CL 74:2

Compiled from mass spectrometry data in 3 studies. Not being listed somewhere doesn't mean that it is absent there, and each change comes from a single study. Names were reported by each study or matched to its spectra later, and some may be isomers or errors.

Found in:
BT-549 cells (Homo sapiens) — 1 study
A375 cells (Homo sapiens) — 1 study
sciatic nerve (Mus musculus) — 1 study